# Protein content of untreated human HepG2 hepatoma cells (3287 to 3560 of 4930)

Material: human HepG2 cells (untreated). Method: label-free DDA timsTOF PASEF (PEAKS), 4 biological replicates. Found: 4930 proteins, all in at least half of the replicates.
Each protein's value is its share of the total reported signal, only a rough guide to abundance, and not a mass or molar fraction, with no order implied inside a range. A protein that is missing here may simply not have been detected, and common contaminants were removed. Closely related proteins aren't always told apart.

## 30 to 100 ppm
- ABCB10, ATP-binding cassette sub-family B member 10, mitochondrial
- ABCB11, Bile salt export pump
- ABCB8, Mitochondrial potassium channel ATP-binding subunit
- ACSF3, Malonate--CoA ligase ACSF3, mitochondrial
- ADAM9, Disintegrin and metalloproteinase domain-containing protein 9
- AGPS, Alkyldihydroxyacetonephosphate synthase, peroxisomal
- AGT, Angiotensinogen
- ANAPC10, Anaphase-promoting complex subunit 10
- ANXA3, Annexin A3
- APIP, Methylthioribulose-1-phosphate dehydratase
- APOL1, Apolipoprotein L1
- ARHGAP21, Rho GTPase-activating protein 21
- ARHGAP35, Rho GTPase-activating protein 35
- ARHGEF40, Rho guanine nucleotide exchange factor 40
- ARL2, ADP-ribosylation factor-like protein 2
- ARPC1A, Actin-related protein 2/3 complex subunit 1A
- ASMTL, Probable bifunctional dTTP/UTP pyrophosphatase/methyltransferase protein
- ATF7, Cyclic AMP-dependent transcription factor ATF-7
- ATG3, Ubiquitin-like-conjugating enzyme ATG3
- ATP6AP1, V-type proton ATPase subunit S1
- B2M, Beta-2-microglobulin
- BCKDHA, 2-oxoisovalerate dehydrogenase subunit alpha, mitochondrial
- BCKDK, Branched-chain alpha-ketoacid dehydrogenase kinase
- BCL2L12, Bcl-2-like protein 12
- BCL2L13, Bcl-2-like protein 13
- BIRC6, Dual E2 ubiquitin-conjugating enzyme/E3 ubiquitin-protein ligase BIRC6
- BNIP1, Vesicle transport protein SEC20
- BORCS6, BLOC-1-related complex subunit 6
- BPNT2, Golgi-resident adenosine 3',5'-bisphosphate 3'-phosphatase
- BRD2, Bromodomain-containing protein 2
- BTAF1, TATA-binding protein-associated factor 172
- C11orf68, UPF0696 protein C11orf68
- C9orf78, Splicing factor C9orf78
- CADM1, Cell adhesion molecule 1
- CBS, Cystathionine beta-synthase
- CC2D1A, Coiled-coil and C2 domain-containing protein 1A
- CCDC43, Coiled-coil domain-containing protein 43
- CCNL2, Cyclin-L2
- CCNT1, Cyclin-T1
- CCZ1B, Vacuolar fusion protein CCZ1 homolog B
- CD7, T-cell antigen CD7
- CEBPA, CCAAT/enhancer-binding protein alpha
- CEP290, Centrosomal protein of 290 kDa
- CGGBP1, CGG triplet repeat-binding protein 1
- CHD1, Chromodomain-helicase-DNA-binding protein 1
- CHD3, Chromodomain-helicase-DNA-binding protein 3
- CHD7, Chromodomain-helicase-DNA-binding protein 7
- CHEK2, Serine/threonine-protein kinase Chk2
- CHRAC1, Chromatin accessibility complex protein 1
- CLCN2, Chloride channel protein 2
- CLCN7, H(+)/Cl(-) exchange transporter 7
- COG8, Conserved oligomeric Golgi complex subunit 8
- COMMD2, COMM domain-containing protein 2
- COPS6, COP9 signalosome complex subunit 6
- CPS1, Carbamoyl-phosphate synthase [ammonia], mitochondrial
- CSNK1D, Casein kinase I isoform delta
- CSNK1E, Casein kinase I isoform epsilon
- CTNNA2, Catenin alpha-2
- DCDC2, Doublecortin domain-containing protein 2
- DDX31, ATP-dependent DNA helicase DDX31
- DHODH, Dihydroorotate dehydrogenase (quinone), mitochondrial
- DHRS7B, Dehydrogenase/reductase SDR family member 7B
- DHX8, ATP-dependent RNA helicase DHX8
- DLGAP5, Disks large-associated protein 5
- DNAJB12, DnaJ homolog subfamily B member 12
- DUS1L, tRNA-dihydrouridine(16/17) synthase [NAD(P)(+)]-like
- ECE1, Endothelin-converting enzyme 1
- EIF1AD, Probable RNA-binding protein EIF1AD
- ERBB2, Receptor tyrosine-protein kinase erbB-2
- ERGIC1, Endoplasmic reticulum-Golgi intermediate compartment protein 1
- ESRP2, Epithelial splicing regulatory protein 2
- EVPL, Envoplakin
- EXOC7, Exocyst complex component 7
- FAM3C, Protein FAM3C
- FAM98A, Protein FAM98A
- FBXO28, F-box only protein 28
- FBXO30, F-box only protein 30
- FECH, Ferrochelatase, mitochondrial
- FERMT2, Fermitin family homolog 2
- FLVCR1, Choline/ethanolamine transporter FLVCR1
- FOXP1, Forkhead box protein P1
- FTSJ1, tRNA (cytidine(32)/guanosine(34)-2'-O)-methyltransferase
- GATA4, Transcription factor GATA-4
- GFM2, Ribosome-releasing factor 2, mitochondrial
- GGT7, Glutathione hydrolase 7
- GINS1, DNA replication complex GINS protein PSF1
- GINS4, DNA replication complex GINS protein SLD5
- GLO1, Lactoylglutathione lyase
- GLRX5, Glutaredoxin-related protein 5, mitochondrial
- GPATCH1, G patch domain-containing protein 1
- GPATCH8, G patch domain-containing protein 8
- GTF2E1, General transcription factor IIE subunit 1
- GUK1, Guanylate kinase
- HAUS5, HAUS augmin-like complex subunit 5
- HDAC1, Histone deacetylase 1
- HELLS, Lymphoid-specific helicase
- HERPUD1, Homocysteine-responsive endoplasmic reticulum-resident ubiquitin-like domain member 1 protein
- HEXIM2, Protein HEXIM2
- HNF1A, Hepatocyte nuclear factor 1-alpha
- HRAS, GTPase HRas
- HSD17B12, Very-long-chain 3-oxoacyl-CoA reductase
- HSD3B7, 3 beta-hydroxysteroid dehydrogenase type 7
- HTT, Huntingtin
- IKBKG, NF-kappa-B essential modulator
- IL1RN, Interleukin-1 receptor antagonist protein
- IL6ST, Interleukin-6 receptor subunit beta
- ITPKA, Inositol-trisphosphate 3-kinase A
- KDM3B, Lysine-specific demethylase 3B
- KIAA0319L, Dyslexia-associated protein KIAA0319-like protein
- KIAA1217, Sickle tail protein homolog
- KIF20A, Kinesin-like protein KIF20A
- KIF20B, Kinesin-like protein KIF20B
- LACTB2, Endoribonuclease LACTB2
- LAMTOR1, Ragulator complex protein LAMTOR1
- LLGL1, Lethal(2) giant larvae protein homolog 1
- LOX, Protein-lysine 6-oxidase
- MAIP1, m-AAA protease-interacting protein 1, mitochondrial
- MAL2, Protein MAL2
- MAOA, Amine oxidase [flavin-containing] A
- MAP2K6, Dual specificity mitogen-activated protein kinase kinase 6
- MAP3K1, Mitogen-activated protein kinase kinase kinase 1
- MATN3, Matrilin-3
- MEAK7, MTOR-associated protein MEAK7
- MECP2, Methyl-CpG-binding protein 2
- MED15, Mediator of RNA polymerase II transcription subunit 15
- MED27, Mediator of RNA polymerase II transcription subunit 27
- MED4, Mediator of RNA polymerase II transcription subunit 4
- MEMO1, Protein MEMO1
- MGA, MAX gene-associated protein
- MICOS13, MICOS complex subunit MIC13
- MISP3, Uncharacterized protein MISP3
- MIX23, Protein MIX23
- MLH1, DNA mismatch repair protein Mlh1
- MORC2, ATPase MORC2
- MRPL41, Large ribosomal subunit protein mL41
- MRTFB, Myocardin-related transcription factor B
- MTMR12, Myotubularin-related protein 12
- MTSS2, Protein MTSS 2
- MYEF2, Myelin expression factor 2
- MYH11, Myosin-11
- NDE1, Nuclear distribution protein nudE homolog 1
- NDUFAB1, Acyl carrier protein, mitochondrial
- NDUFB5, NADH dehydrogenase [ubiquinone] 1 beta subcomplex subunit 5, mitochondrial
- NDUFS7, NADH dehydrogenase [ubiquinone] iron-sulfur protein 7, mitochondrial
- NELFCD, Negative elongation factor C/D
- NOL12, Nucleolar protein 12
- NR2C2AP, Nuclear receptor 2C2-associated protein
- NTAN1, Protein N-terminal asparagine amidohydrolase
- NUDCD3, NudC domain-containing protein 3
- NUP37, Nucleoporin Nup37
- OXR1, Oxidation resistance protein 1
- PAFAH1B1, Platelet-activating factor acetylhydrolase IB subunit beta
- PAK1IP1, p21-activated protein kinase-interacting protein 1
- PAK4, Serine/threonine-protein kinase PAK 4
- PALM, Paralemmin-1
- PAXBP1, PAX3- and PAX7-binding protein 1
- PCNT, Pericentrin
- PDP2, [Pyruvate dehydrogenase [acetyl-transferring]]-phosphatase 2, mitochondrial
- PDSS2, All trans-polyprenyl-diphosphate synthase PDSS2
- PDZK1, Na(+)/H(+) exchange regulatory cofactor NHE-RF3
- PEX11B, Peroxisomal membrane protein 11B
- PHAX, Phosphorylated adapter RNA export protein
- PHF14, PHD finger protein 14
- PHF23, PHD finger protein 23
- PHPT1, 14 kDa phosphohistidine phosphatase
- PI4K2A, Phosphatidylinositol 4-kinase type 2-alpha
- PLD3, 5'-3' exonuclease PLD3
- PNKD, Probable thioesterase PNKD
- POGLUT3, Protein O-glucosyltransferase 3
- POLR2E, DNA-directed RNA polymerases I, II, and III subunit RPABC1
- POLR3C, DNA-directed RNA polymerase III subunit RPC3
- POTEJ, POTE ankyrin domain family member J
- PPFIBP2, Liprin-beta-2
- PPM1D, Protein phosphatase 1D
- PPM1H, Protein phosphatase 1H
- PPP2R1B, Serine/threonine-protein phosphatase 2A 65 kDa regulatory subunit A beta isoform
- PPP4C, Serine/threonine-protein phosphatase 4 catalytic subunit
- PPP6R1, Serine/threonine-protein phosphatase 6 regulatory subunit 1
- PROS1, Vitamin K-dependent protein S
- PSMB9, Proteasome subunit beta type-9
- PTCD1, Pentatricopeptide repeat-containing protein 1, mitochondrial
- PTPN2, Tyrosine-protein phosphatase non-receptor type 2
- PTPRS, Receptor-type tyrosine-protein phosphatase S
- PUSL1, tRNA pseudouridine synthase-like 1
- RAB11FIP5, Rab11 family-interacting protein 5
- RAB23, Ras-related protein Rab-23
- RAB32, Ras-related protein Rab-32
- RABGAP1, Rab GTPase-activating protein 1
- RBM15B, Putative RNA-binding protein 15B
- RBM33, RNA-binding protein 33
- RBMXL1, RNA binding motif protein, X-linked-like-1
- RETREG2, Reticulophagy regulator 2
- RHOB, Rho-related GTP-binding protein RhoB
- RIOX2, Ribosomal oxygenase 2
- RNASEH2C, Ribonuclease H2 subunit C
- RPAP1, RNA polymerase II-associated protein 1
- RPS27A, Ubiquitin-ribosomal protein eS31 fusion protein
- SAP130, Histone deacetylase complex subunit SAP130
- SAYSD1, SAYSvFN domain-containing protein 1
- SBF2, Myotubularin-related protein 13
- SCYL1, N-terminal kinase-like protein
- SENP3, Sentrin-specific protease 3
- SEPHS2, Selenide, water dikinase 2
- SETD2, Histone-lysine N-methyltransferase SETD2
- SH3BP1, SH3 domain-binding protein 1
- SLC25A6, ADP/ATP translocase 3
- SLC30A1, Proton-coupled zinc antiporter SLC30A1
- SMARCA2, SWI/SNF-related matrix-associated actin-dependent regulator of chromatin subfamily A member 2
- SMARCB1, SWI/SNF-related matrix-associated actin-dependent regulator of chromatin subfamily B member 1
- SMG9, Nonsense-mediated mRNA decay factor SMG9
- SNX17, Sorting nexin-17
- SORT1, Sortilin
- SOX9, Transcription factor SOX-9
- SPAST, Spastin
- SSU72, RNA polymerase II subunit A C-terminal domain phosphatase SSU72
- STAG2, Cohesin subunit SA-2
- STX16, Syntaxin-16
- STX6, Syntaxin-6
- SUDS3, Sin3 histone deacetylase corepressor complex component SDS3
- SUPV3L1, ATP-dependent RNA helicase SUPV3L1, mitochondrial
- SYNE2, Nesprin-2
- SZRD1, SUZ RNA-binding domain-containing
- TAB1, TGF-beta-activated kinase 1 and MAP3K7-binding protein 1
- TAB3, TGF-beta-activated kinase 1 and MAP3K7-binding protein 3
- TAMM41, Phosphatidate cytidylyltransferase, mitochondrial
- TAOK1, Serine/threonine-protein kinase TAO1
- TAOK3, Serine/threonine-protein kinase TAO3
- TARBP2, RISC-loading complex subunit TARBP2
- TAX1BP1, Tax1-binding protein 1
- TBL1XR1, F-box-like/WD repeat-containing protein TBL1XR1
- TDP2, Tyrosyl-DNA phosphodiesterase 2
- TES, Testin
- TGFBR2, TGF-beta receptor type-2
- THAP11, THAP domain-containing protein 11
- THOC3, THO complex subunit 3
- TMA7, Translation machinery-associated protein 7
- TMED4, Transmembrane emp24 domain-containing protein 4
- TOM1L1, TOM1-like protein 1
- TPRN, Taperin
- TRIM11, E3 ubiquitin-protein ligase TRIM11
- TRIM55, Tripartite motif-containing protein 55
- TRIM56, E3 ubiquitin-protein ligase TRIM56
- TRIP10, Cdc42-interacting protein 4
- TRIP4, Activating signal cointegrator 1
- TRUB1, Pseudouridylate synthase TRUB1
- TSNAX, Translin-associated protein X
- TUBB6, Tubulin beta-6 chain
- TUBGCP3, Gamma-tubulin complex component 3
- TXNDC9, Thioredoxin domain-containing protein 9
- TYMP, Thymidine phosphorylase
- UBE2Z, Ubiquitin-conjugating enzyme E2 Z
- UBE3A, Ubiquitin-protein ligase E3A
- UBE4A, Ubiquitin conjugation factor E4 A
- UCHL5, Ubiquitin carboxyl-terminal hydrolase isozyme L5
- UCK2, Uridine-cytidine kinase 2
- UHRF2, E3 ubiquitin-protein ligase UHRF2
- UNC45A, Protein unc-45 homolog A
- UQCC1, Ubiquinol-cytochrome c reductase complex assembly factor 1
- USP25, Ubiquitin carboxyl-terminal hydrolase 25
- USP36, Ubiquitin carboxyl-terminal hydrolase 36
- USP8, Ubiquitin carboxyl-terminal hydrolase 8
- VMA22, Vacuolar ATPase assembly protein VMA22
- VPS53, Vacuolar protein sorting-associated protein 53 homolog
- WAC, WW domain-containing adapter protein with coiled-coil
- WASHC5, WASH complex subunit 5
- WDR26, WD repeat-containing protein 26
- WIZ, Protein Wiz
- XPO4, Exportin-4
- XPOT, Exportin-T
- YTHDC2, 3'-5' RNA helicase YTHDC2
- ZKSCAN1, Zinc finger protein with KRAB and SCAN domains 1
- ZMPSTE24, CAAX prenyl protease 1 homolog
- ZNF574, Zinc finger protein 574
- ZNF598, E3 ubiquitin-protein ligase ZNF598